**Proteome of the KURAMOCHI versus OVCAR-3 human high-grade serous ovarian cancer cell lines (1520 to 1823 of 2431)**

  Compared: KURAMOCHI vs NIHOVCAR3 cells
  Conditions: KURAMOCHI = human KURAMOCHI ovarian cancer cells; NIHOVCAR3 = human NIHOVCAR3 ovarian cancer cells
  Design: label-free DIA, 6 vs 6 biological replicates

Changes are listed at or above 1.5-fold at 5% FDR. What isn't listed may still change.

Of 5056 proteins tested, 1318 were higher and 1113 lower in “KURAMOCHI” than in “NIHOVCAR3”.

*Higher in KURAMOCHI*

| symbol | protein | factor | same direction in |
| --- | --- | --- | --- |
| GCSH | Glycine cleavage system H protein, mitochondrial | 2.1-fold | 6/6 |
| MRPS21 | Small ribosomal subunit protein bS21m | 2.1-fold | 6/6 |
| PRKAR1A | cAMP-dependent protein kinase type I-alpha regulatory subunit | 2.1-fold | 6/6 |
| CTTN | Src substrate cortactin | 2.1-fold | 6/6 |
| PPP1R8 | Nuclear inhibitor of protein phosphatase 1 | 2-fold | 4/4 |
| SCAMP2 | Secretory carrier-associated membrane protein 2 | 2-fold | 6/6 |
| APOE | Apolipoprotein E | 2-fold | 6/6 |
| RAB5C | Ras-related protein Rab-5C | 2-fold | 6/6 |
| ITGB4 | Integrin beta-4 | 2-fold | 6/6 |
| IMPDH1 | Inosine-5'-monophosphate dehydrogenase 1 | 2-fold | 6/6 |
| HMGB1 | High mobility group protein B1 | 2-fold | 6/6 |
| LIG1 | DNA ligase 1 | 2-fold | 6/6 |
| SERPINB6 | Serpin B6 | 2-fold | 6/6 |
| ABRACL | Costars family protein ABRACL | 2-fold | 6/6 |
| CYFIP1 | Cytoplasmic FMR1-interacting protein 1 | 2-fold | 6/6 |
| CTTNBP2NL | CTTNBP2 N-terminal-like protein | 2-fold | 6/6 |
| PURA | Transcriptional activator protein Pur-alpha | 2-fold | 6/6 |
| USE1 | Vesicle transport protein USE1 | 2-fold | 6/6 |
| GPT2 | Alanine aminotransferase 2 | 2-fold | 6/6 |
| DBT | Lipoamide acyltransferase component of branched-chain alpha-keto acid dehydrogenase complex, mitochondrial | 2-fold | 6/6 |
| PCIF1 | mRNA (2'-O-methyladenosine-N(6)-)-methyltransferase | 2-fold | 6/6 |
| LRP1 | Prolow-density lipoprotein receptor-related protein 1 | 2-fold | 6/6 |
| EYA3 | Protein phosphatase EYA3 | 2-fold | 6/6 |
| ATAD3B/ATAD3A | ATPase family AAA domain-containing protein 3B | 2-fold | 6/6 |
| PAFAH1B1 | Platelet-activating factor acetylhydrolase IB subunit beta | 2-fold | 6/6 |
| EPHX1 | Epoxide hydrolase 1 | 2-fold | 6/6 |
| VAT1 | Synaptic vesicle membrane protein VAT-1 homolog | 2-fold | 6/6 |
| STT3A | Dolichyl-diphosphooligosaccharide--protein glycosyltransferase subunit STT3A | 2-fold | 6/6 |
| PRKCD | Protein kinase C delta type | 2-fold | 6/6 |
| COX6C | Cytochrome c oxidase subunit 6C | 2-fold | 6/6 |
| TMSB4X | Thymosin beta-4 | 2-fold | 6/6 |
| ZC3HAV1 | Zinc finger CCCH-type antiviral protein 1 | 2-fold | 6/6 |
| AP1M1 | AP-1 complex subunit mu-1 | 2-fold | 6/6 |
| B2M | Beta-2-microglobulin | 2-fold | 6/6 |
| NSMCE4A | Non-structural maintenance of chromosomes element 4 homolog A | 2-fold | 5/5 |
| SSBP1 | Single-stranded DNA-binding protein, mitochondrial | 2-fold | 6/6 |
| TBL2 | Transducin beta-like protein 2 | 2-fold | 6/6 |
| LUC7L2 | Putative RNA-binding protein Luc7-like 2 | 2-fold | 6/6 |
| NAXE | NAD(P)H-hydrate epimerase | 2-fold | 6/6 |
| SRI | Sorcin | 2-fold | 6/6 |
| LCP1/PLS3 | Plastin-2 | 2-fold | 6/6 |
| SLC25A22 | Mitochondrial glutamate carrier 1 | 2-fold | 6/6 |
| UQCC1 | Ubiquinol-cytochrome c reductase complex assembly factor 1 | 2-fold | 6/6 |
| POM121C | Nuclear envelope pore membrane protein POM 121C | 2-fold | 6/6 |
| VPS50 | Syndetin | 2-fold | 6/6 |
| CALM1/CALM2/CALM3 | Calmodulin-1 | 2-fold | 6/6 |
| GLE1 | mRNA export factor GLE1 | 2-fold | 5/5 |
| RBX1 | E3 ubiquitin-protein ligase RBX1 | 2-fold | 6/6 |
| PPP3CA | Protein phosphatase 3 catalytic subunit alpha | 2-fold | 6/6 |
| ANXA3 | Annexin A3 | 2-fold | 6/6 |
| BANF1 | Barrier-to-autointegration factor | 2-fold | 6/6 |
| EIF4H | Eukaryotic translation initiation factor 4H | 2-fold | 6/6 |
| FNDC3B | Fibronectin type III domain-containing protein 3B | 2-fold | 6/6 |
| NFU1 | NFU1 iron-sulfur cluster scaffold homolog, mitochondrial | 2-fold | 6/6 |
| TSC22D1 | TSC22 domain family protein 1 | 2-fold | 6/6 |
| ASS1 | Argininosuccinate synthase | 2-fold | 6/6 |
| TBC1D13 | TBC1 domain family member 13 | 2-fold | 6/6 |
| YTHDF1 | YTH domain-containing family protein 1 | 2-fold | 6/6 |
| KANK2 | KN motif and ankyrin repeat domain-containing protein 2 | 2-fold | 6/6 |
| CDH2 | Cadherin-2 | 2-fold | 6/6 |
| PTPN13 | Tyrosine-protein phosphatase non-receptor type 13 | 2-fold | 6/6 |
| CFL2 | Cofilin-2 | 2-fold | 6/6 |
| CYB5B | Cytochrome b5 type B | 2-fold | 6/6 |
| ZMYND8 | MYND-type zinc finger-containing chromatin reader ZMYND8 | 2-fold | 6/6 |
| PDIA4 | Protein disulfide-isomerase A4 | 2-fold | 6/6 |
| CHCHD3 | MICOS complex subunit MIC19 | 2-fold | 6/6 |
| SEC22B | Vesicle-trafficking protein SEC22b | 2-fold | 6/6 |
| MYL6B | Myosin light chain 6B | 2-fold | 6/6 |
| SUCLG1 | Succinate--CoA ligase [ADP/GDP-forming] subunit alpha, mitochondrial | 2-fold | 6/6 |
| ATP6V0D1 | V-type proton ATPase subunit d 1 | 2-fold | 6/6 |
| VKORC1L1 | Vitamin K epoxide reductase complex subunit 1-like protein 1 | 2-fold | 6/6 |
| MSMO1 | Methylsterol monooxygenase 1 | 2-fold | 6/6 |
| PBX1 | Pre-B-cell leukemia transcription factor 1 | 2-fold | 6/6 |
| CLPTM1 | Putative lipid scramblase CLPTM1 | 2-fold | 6/6 |
| DHTKD1 | 2-oxoadipate dehydrogenase complex component E1 | 2-fold | 6/6 |
| PTK2 | Focal adhesion kinase 1 | 2-fold | 6/6 |
| NHERF1 | Na(+)/H(+) exchange regulatory cofactor NHE-RF1 | 2-fold | 6/6 |
| DYNLRB1 | Dynein light chain roadblock-type 1 | 2-fold | 6/6 |
| ADD1 | Alpha-adducin | 1.9-fold | 6/6 |
| GPALPP1 | GPALPP motifs-containing protein 1 | 1.9-fold | 6/6 |
| ABHD11 | sn-1-specific diacylglycerol lipase ABHD11 | 1.9-fold | 6/6 |
| WT1 | Wilms tumor protein | 1.9-fold | 6/6 |
| IARS2 | Isoleucine--tRNA ligase, mitochondrial | 1.9-fold | 6/6 |
| LASP1 | LIM and SH3 domain protein 1 | 1.9-fold | 6/6 |
| VPS11 | Vacuolar protein sorting-associated protein 11 homolog | 1.9-fold | 6/6 |
| CUL2 | Cullin-2 | 1.9-fold | 6/6 |
| S100A13 | Protein S100-A13 | 1.9-fold | 6/6 |
| PRDX6 | Peroxiredoxin-6 | 1.9-fold | 6/6 |
| GAA | Lysosomal alpha-glucosidase | 1.9-fold | 6/6 |
| FLOT2 | Flotillin-2 | 1.9-fold | 6/6 |
| FLNA | Filamin-A | 1.9-fold | 6/6 |
| CLIC1 | Chloride intracellular channel protein 1 | 1.9-fold | 6/6 |
| RHEB | GTP-binding protein Rheb | 1.9-fold | 6/6 |
| MAP4K3 | Mitogen-activated protein kinase kinase kinase kinase 3 | 1.9-fold | 6/6 |
| SLC30A9 | Proton-coupled zinc antiporter SLC30A9, mitochondrial | 1.9-fold | 6/6 |
| COL6A1 | Collagen alpha-1(VI) chain | 1.9-fold | 6/6 |
| SELENOF | Selenoprotein F | 1.9-fold | 6/6 |
| CCDC9 | Coiled-coil domain-containing protein 9 | 1.9-fold | 6/6 |
| Q6ZSR9 | Uncharacterized protein FLJ45252 | 1.9-fold | 6/6 |
| TUBAL3/TUBA4A/TUBA1C/… | Tubulin alpha chain-like 3 | 1.9-fold | 5/6 |
| MCAT | Malonyl-CoA-acyl carrier protein transacylase, mitochondrial | 1.9-fold | 6/6 |
| PTPN12 | Tyrosine-protein phosphatase non-receptor type 12 | 1.9-fold | 6/6 |
| GMDS | GDP-mannose 4,6 dehydratase | 1.9-fold | 6/6 |
| PPP1R18 | Phostensin | 1.9-fold | 6/6 |
| BUD23 | 18S rRNA (guanine-N(7))-methyltransferase | 1.9-fold | 5/5 |
| SLC25A10 | Mitochondrial dicarboxylate carrier | 1.9-fold | 6/6 |
| VDAC1 | Non-selective voltage-gated ion channel VDAC1 | 1.9-fold | 6/6 |
| TP53 | Cellular tumor antigen p53 | 1.9-fold | 6/6 |
| TUBB | Tubulin beta chain | 1.9-fold | 6/6 |
| UTRN | Utrophin | 1.9-fold | 6/6 |
| YPEL5 | Protein yippee-like 5 | 1.9-fold | 6/6 |
| PUM2 | Pumilio homolog 2 | 1.9-fold | 3/3 |
| CRYZ | Quinone oxidoreductase | 1.9-fold | 6/6 |
| MAGED1 | Melanoma-associated antigen D1 | 1.9-fold | 6/6 |
| ABL2 | Tyrosine-protein kinase ABL2 | 1.9-fold | 6/6 |
| PUS7 | Pseudouridylate synthase 7 homolog | 1.9-fold | 6/6 |
| GSK3A | Glycogen synthase kinase-3 alpha | 1.9-fold | 6/6 |
| NCKAP1 | Nck-associated protein 1 | 1.9-fold | 6/6 |
| PYGM | Glycogen phosphorylase, muscle form | 1.9-fold | 4/4 |
| TST | Thiosulfate sulfurtransferase | 1.9-fold | 6/6 |
| ISYNA1 | Inositol-3-phosphate synthase 1 | 1.9-fold | 6/6 |
| MRPS11 | Small ribosomal subunit protein uS11m | 1.9-fold | 6/6 |
| PRDX3 | Thioredoxin-dependent peroxide reductase, mitochondrial | 1.9-fold | 6/6 |
| ABCD3 | ATP-binding cassette sub-family D member 3 | 1.9-fold | 6/6 |
| TJAP1 | Tight junction-associated protein 1 | 1.9-fold | 6/6 |
| STON2 | Stonin-2 | 1.9-fold | 6/6 |
| PFKFB3 | 6-phosphofructo-2-kinase/fructose-2,6-bisphosphatase 3 | 1.9-fold | 6/6 |
| GPX4 | Phospholipid hydroperoxide glutathione peroxidase GPX4 | 1.9-fold | 6/6 |
| AP2S1 | AP-2 complex subunit sigma | 1.9-fold | 6/6 |
| AGK | Acylglycerol kinase, mitochondrial | 1.9-fold | 6/6 |
| HTRA2 | Serine protease HTRA2, mitochondrial | 1.9-fold | 6/6 |
| UBE2I | SUMO-conjugating enzyme UBC9 | 1.9-fold | 6/6 |
| PDXK | Pyridoxal kinase | 1.9-fold | 6/6 |
| INPP5K | Inositol polyphosphate 5-phosphatase K | 1.9-fold | 6/6 |
| ICAM1 | Intercellular adhesion molecule 1 | 1.9-fold | 6/6 |
| UROD | Uroporphyrinogen decarboxylase | 1.9-fold | 6/6 |
| SUCLG2 | Succinate--CoA ligase [GDP-forming] subunit beta, mitochondrial | 1.9-fold | 6/6 |
| RMDN1 | Regulator of microtubule dynamics protein 1 | 1.9-fold | 6/6 |
| ELOB | Elongin-B | 1.9-fold | 6/6 |
| HSDL2 | Hydroxysteroid dehydrogenase-like protein 2 | 1.9-fold | 6/6 |
| CSRP2 | Cysteine and glycine-rich protein 2 | 1.9-fold | 6/6 |
| SLC16A1 | Monocarboxylate transporter 1 | 1.8-fold | 6/6 |
| NDRG1 | Protein NDRG1 | 1.8-fold | 6/6 |
| NUP58 | Nucleoporin p58/p45 | 1.8-fold | 6/6 |
| GNB2 | Guanine nucleotide-binding protein G(I)/G(S)/G(T) subunit beta-2 | 1.8-fold | 6/6 |
| AIFM1 | Apoptosis-inducing factor 1, mitochondrial | 1.8-fold | 6/6 |
| AKAP8 | A-kinase anchor protein 8 | 1.8-fold | 4/5 |
| CBL | E3 ubiquitin-protein ligase CBL | 1.8-fold | 6/6 |
| ITGB1 | Integrin beta-1 | 1.8-fold | 6/6 |
| TP53BP2 | Apoptosis-stimulating of p53 protein 2 | 1.8-fold | 6/6 |
| ARHGEF2 | Rho guanine nucleotide exchange factor 2 | 1.8-fold | 6/6 |
| COX7A2 | Cytochrome c oxidase subunit 7A2, mitochondrial | 1.8-fold | 6/6 |

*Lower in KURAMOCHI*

| gene | protein | factor | same direction in |
| --- | --- | --- | --- |
| NAA20 | N-alpha-acetyltransferase 20 | 1.9-fold | 6/6 |
| GLRX5 | Glutaredoxin-related protein 5, mitochondrial | 1.9-fold | 6/6 |
| ERGIC3 | Endoplasmic reticulum-Golgi intermediate compartment protein 3 | 1.9-fold | 6/6 |
| HEXA | Beta-hexosaminidase subunit alpha | 1.9-fold | 6/6 |
| ALDH7A1 | Alpha-aminoadipic semialdehyde dehydrogenase | 1.9-fold | 6/6 |
| TTI2 | TELO2-interacting protein 2 | 1.9-fold | 6/6 |
| UTP11 | Probable U3 small nucleolar RNA-associated protein 11 | 1.9-fold | 4/5 |
| ATP6V1B1/ATP6V1B2 | V-type proton ATPase subunit B, kidney isoform | 1.9-fold | 6/6 |
| DNTTIP2 | Deoxynucleotidyltransferase terminal-interacting protein 2 | 1.9-fold | 6/6 |
| BPTF | Nucleosome-remodeling factor subunit BPTF | 1.9-fold | 5/5 |
| PSMC5 | 26S proteasome regulatory subunit 8 | 1.9-fold | 6/6 |
| PSMC3 | 26S proteasome regulatory subunit 6A | 1.9-fold | 6/6 |
| REEP5 | Receptor expression-enhancing protein 5 | 1.9-fold | 6/6 |
| ANKZF1 | tRNA endonuclease ANKZF1 | 1.9-fold | 3/3 |
| SORD | Sorbitol dehydrogenase | 1.9-fold | 6/6 |
| RTF1 | RNA polymerase-associated protein RTF1 homolog | 1.9-fold | 6/6 |
| WDR33 | pre-mRNA 3' end processing protein WDR33 | 1.9-fold | 6/6 |
| ANKRD28 | Serine/threonine-protein phosphatase 6 regulatory ankyrin repeat subunit A | 1.9-fold | 6/6 |
| GSTO1 | Glutathione S-transferase omega-1 | 1.9-fold | 6/6 |
| C4A/C4B | Complement C4-A | 1.9-fold | 6/6 |
| UBE2G2 | Ubiquitin-conjugating enzyme E2 G2 | 1.9-fold | 6/6 |
| DDX51 | ATP-dependent RNA helicase DDX51 | 1.9-fold | 2/2 |
| FBL | rRNA 2'-O-methyltransferase fibrillarin | 1.9-fold | 6/6 |
| PSMC6 | 26S proteasome regulatory subunit 10B | 1.9-fold | 6/6 |
| GTF2E1 | General transcription factor IIE subunit 1 | 1.9-fold | 6/6 |
| GCLC | Glutamate--cysteine ligase catalytic subunit | 1.9-fold | 6/6 |
| UFD1 | Ubiquitin recognition factor in ER-associated degradation protein 1 | 1.9-fold | 6/6 |
| ILVBL | 2-hydroxyacyl-CoA lyase 2 | 1.8-fold | 6/6 |
| RBM5 | RNA-binding protein 5 | 1.8-fold | 4/4 |
| BAG5 | BAG family molecular chaperone regulator 5 | 1.8-fold | 6/6 |
| PRPF3 | U4/U6 small nuclear ribonucleoprotein Prp3 | 1.8-fold | 6/6 |
| TJP2 | Tight junction protein 2 | 1.8-fold | 6/6 |
| PDS5A | Sister chromatid cohesion protein PDS5 homolog A | 1.8-fold | 6/6 |
| DDX27 | Probable ATP-dependent RNA helicase DDX27 | 1.8-fold | 6/6 |
| CARS1 | Cysteine--tRNA ligase, cytoplasmic | 1.8-fold | 6/6 |
| LDHA | L-lactate dehydrogenase A chain | 1.8-fold | 6/6 |
| THOC1 | THO complex subunit 1 | 1.8-fold | 6/6 |
| PLS1 | Plastin-1 | 1.8-fold | 6/6 |
| TRAFD1 | TRAF-type zinc finger domain-containing protein 1 | 1.8-fold | 5/5 |
| EIF1B/EIF1 | Eukaryotic translation initiation factor 1b | 1.8-fold | 6/6 |
| HMCES | Abasic site processing protein HMCES | 1.8-fold | 5/5 |
| OPHN1 | Oligophrenin-1 | 1.8-fold | 3/3 |
| LEMD3 | Inner nuclear membrane protein Man1 | 1.8-fold | 6/6 |
| C9orf50 | Uncharacterized protein C9orf50 | 1.8-fold | 6/6 |
| SFSWAP | Splicing factor, suppressor of white-apricot homolog | 1.8-fold | 6/6 |
| UVRAG | UV radiation resistance-associated gene protein | 1.8-fold | 6/6 |
| MTX3 | Metaxin-3 | 1.8-fold | 3/3 |
| UEVLD | Ubiquitin-conjugating enzyme E2 variant 3 | 1.8-fold | 5/5 |
| SAMD4A | Protein Smaug homolog 1 | 1.8-fold | 5/5 |
| PIH1D1 | PIH1 domain-containing protein 1 | 1.8-fold | 6/6 |
| SCARB1 | Scavenger receptor class B member 1 | 1.8-fold | 5/5 |
| NQO1 | NAD(P)H dehydrogenase [quinone] 1 | 1.8-fold | 6/6 |
| EIF3K | Eukaryotic translation initiation factor 3 subunit K | 1.8-fold | 6/6 |
| PNP | Purine nucleoside phosphorylase | 1.8-fold | 6/6 |
| VMA21 | Vacuolar ATPase assembly integral membrane protein VMA21 | 1.8-fold | 6/6 |
| NUDT16 | U8 snoRNA-decapping enzyme | 1.8-fold | 6/6 |
| GNB1L | Guanine nucleotide-binding protein subunit beta-like protein 1 | 1.8-fold | 5/5 |
| FUNDC2 | FUN14 domain-containing protein 2 | 1.8-fold | 6/6 |
| GGH | Gamma-glutamyl hydrolase | 1.8-fold | 6/6 |
| SYDE1 | Rho GTPase-activating protein SYDE1 | 1.8-fold | 5/5 |
| NDUFA12 | NADH dehydrogenase [ubiquinone] 1 alpha subcomplex subunit 12 | 1.8-fold | 6/6 |
| WAPL | Wings apart-like protein homolog | 1.8-fold | 6/6 |
| NUCB2 | Nucleobindin-2 | 1.8-fold | 5/6 |
| DYRK1B | Dual specificity tyrosine-phosphorylation-regulated kinase 1B | 1.8-fold | 6/6 |
| TRMT61A | tRNA (adenine(58)-N(1))-methyltransferase catalytic subunit TRMT61A | 1.8-fold | 5/5 |
| CDCA5 | Sororin | 1.8-fold | 5/5 |
| POLR2G | DNA-directed RNA polymerase II subunit RPB7 | 1.8-fold | 6/6 |
| HSPA1L | Heat shock 70 kDa protein 1-like | 1.8-fold | 6/6 |
| NOC2L | Nucleolar complex protein 2 homolog | 1.8-fold | 6/6 |
| SPTLC1 | Serine palmitoyltransferase 1 | 1.8-fold | 6/6 |
| BMP7 | Bone morphogenetic protein 7 | 1.8-fold | 4/4 |
| IFI16 | Gamma-interferon-inducible protein 16 | 1.8-fold | 6/6 |
| PRRC1 | Protein PRRC1 | 1.8-fold | 6/6 |
| NTPCR | Cancer-related nucleoside-triphosphatase | 1.8-fold | 6/6 |
| AVEN | Cell death regulator Aven | 1.8-fold | 6/6 |
| CLDN1 | Claudin-1 | 1.8-fold | 5/5 |
| TIAL1 | Nucleolysin TIAR | 1.8-fold | 6/6 |
| XPOT | Exportin-T | 1.8-fold | 6/6 |
| DDX18 | ATP-dependent RNA helicase DDX18 | 1.8-fold | 6/6 |
| SFXN4 | Sideroflexin-4 | 1.8-fold | 4/4 |
| PSMC2 | 26S proteasome regulatory subunit 7 | 1.8-fold | 6/6 |
| SPOUT1 | 28S rRNA (uridine-N(3))-methyltransferase | 1.8-fold | 3/3 |
| ELP3 | Elongator complex protein 3 | 1.8-fold | 6/6 |
| PXDN | Peroxidasin homolog | 1.8-fold | 6/6 |
| MAD2L1 | Mitotic spindle assembly checkpoint protein MAD2A | 1.8-fold | 6/6 |
| NUCB1 | Nucleobindin-1 | 1.8-fold | 6/6 |
| RAMAC | RNA guanine-N7 methyltransferase activating subunit | 1.8-fold | 5/5 |
| ERO1A | ERO1-like protein alpha | 1.8-fold | 6/6 |
| COPS7A | COP9 signalosome complex subunit 7a | 1.8-fold | 6/6 |
| YY1 | Transcriptional repressor protein YY1 | 1.8-fold | 6/6 |
| UBE2S | Ubiquitin-conjugating enzyme E2 S | 1.8-fold | 6/6 |
| KNOP1 | Lysine-rich nucleolar protein 1 | 1.8-fold | 5/6 |
| PPP6R3 | Serine/threonine-protein phosphatase 6 regulatory subunit 3 | 1.8-fold | 6/6 |
| IK | Protein Red | 1.8-fold | 6/6 |
| FABP5 | Fatty acid-binding protein 5 | 1.8-fold | 6/6 |
| C1orf122 | Uncharacterized protein C1orf122 | 1.8-fold | 6/6 |
| TMEM41A | Transmembrane protein 41A | 1.8-fold | 6/6 |
| IPO4 | Importin-4 | 1.8-fold | 6/6 |
| DDX42 | ATP-dependent RNA helicase DDX42 | 1.8-fold | 6/6 |
| RASA1 | Ras GTPase-activating protein 1 | 1.8-fold | 6/6 |
| SLU7 | Pre-mRNA-splicing factor SLU7 | 1.8-fold | 4/4 |
| TYW5 | tRNA wybutosine-synthesizing protein 5 | 1.8-fold | 6/6 |
| TSFM | Elongation factor Ts, mitochondrial | 1.8-fold | 6/6 |
| TM9SF3 | Transmembrane 9 superfamily member 3 | 1.8-fold | 6/6 |
| PRPF19 | Pre-mRNA-processing factor 19 | 1.8-fold | 6/6 |
| DDX39A/DDX39B | ATP-dependent RNA helicase DDX39A | 1.8-fold | 6/6 |
| ANLN | Anillin | 1.8-fold | 4/5 |
| POLDIP3 | Polymerase delta-interacting protein 3 | 1.8-fold | 6/6 |
| LIG3 | DNA ligase 3 | 1.8-fold | 6/6 |
| OCIAD1 | OCIA domain-containing protein 1 | 1.8-fold | 6/6 |
| NDUFAF2 | NADH dehydrogenase [ubiquinone] 1 alpha subcomplex assembly factor 2 | 1.8-fold | 4/4 |
| UBL5 | Ubiquitin-like protein 5 | 1.8-fold | 6/6 |
| ACSS3 | Acyl-CoA synthetase short-chain family member 3, mitochondrial | 1.8-fold | 6/6 |
| CDC20 | Cell division cycle protein 20 homolog | 1.8-fold | 5/5 |
| ARMC6 | Armadillo repeat-containing protein 6 | 1.8-fold | 6/6 |
| ADRM1 | Proteasomal ubiquitin receptor ADRM1 | 1.8-fold | 6/6 |
| IFRD1 | Interferon-related developmental regulator 1 | 1.8-fold | 6/6 |
| NOB1 | RNA-binding protein NOB1 | 1.8-fold | 6/6 |
| PRPF4 | U4/U6 small nuclear ribonucleoprotein Prp4 | 1.8-fold | 6/6 |
| TXLNG | Gamma-taxilin | 1.8-fold | 6/6 |
| GTF3C4 | General transcription factor 3C polypeptide 4 | 1.8-fold | 6/6 |
| DNAJC11 | DnaJ homolog subfamily C member 11 | 1.7-fold | 6/6 |
| VEZT | Vezatin | 1.7-fold | 5/5 |
| FBXL12 | F-box/LRR-repeat protein 12 | 1.7-fold | 3/3 |
| CWC27 | Spliceosome-associated protein CWC27 homolog | 1.7-fold | 3/3 |
| RPS6KB1 | Ribosomal protein S6 kinase beta-1 | 1.7-fold | 4/4 |
| RBM12 | RNA-binding protein 12 | 1.7-fold | 6/6 |
| ABCE1 | ATP-binding cassette sub-family E member 1 | 1.7-fold | 6/6 |
| RAB34 | Ras-related protein Rab-34 | 1.7-fold | 6/6 |
| DVL2 | Segment polarity protein dishevelled homolog DVL-2 | 1.7-fold | 6/6 |
| PSMD13 | 26S proteasome non-ATPase regulatory subunit 13 | 1.7-fold | 6/6 |
| NAA16/NAA15 | N-alpha-acetyltransferase 16, NatA auxiliary subunit | 1.7-fold | 6/6 |
| TRAPPC6B | Trafficking protein particle complex subunit 6B | 1.7-fold | 4/4 |
| DCXR | L-xylulose reductase | 1.7-fold | 6/6 |
| DNAJC9 | DnaJ homolog subfamily C member 9 | 1.7-fold | 6/6 |
| PCDH7 | Protocadherin-7 | 1.7-fold | 6/6 |
| UBE2A | Ubiquitin-conjugating enzyme E2 A | 1.7-fold | 4/4 |
| GTPBP4 | GTP-binding protein 4 | 1.7-fold | 6/6 |
| RSL1D1 | Ribosomal L1 domain-containing protein 1 | 1.7-fold | 6/6 |
| SORL1 | Sortilin-related receptor | 1.7-fold | 5/5 |
| XAB2 | Pre-mRNA-splicing factor SYF1 | 1.7-fold | 5/6 |
| NOM1 | Nucleolar MIF4G domain-containing protein 1 | 1.7-fold | 5/5 |
| PSMD9 | 26S proteasome non-ATPase regulatory subunit 9 | 1.7-fold | 6/6 |
| COMMD3 | COMM domain-containing protein 3 | 1.7-fold | 6/6 |
| ANXA7 | Annexin A7 | 1.7-fold | 6/6 |
| WBP11 | WW domain-binding protein 11 | 1.7-fold | 6/6 |
| MCTS1 | Malignant T-cell-amplified sequence 1 | 1.7-fold | 6/6 |
| SCD | Stearoyl-CoA desaturase | 1.7-fold | 6/6 |
| ITGB8 | Integrin beta-8 | 1.7-fold | 4/4 |
| RPIA | Ribose-5-phosphate isomerase | 1.7-fold | 5/6 |
| SLC33A1 | Acetyl-coenzyme A transporter 1 | 1.7-fold | 6/6 |
| GFM2 | Ribosome-releasing factor 2, mitochondrial | 1.7-fold | 4/4 |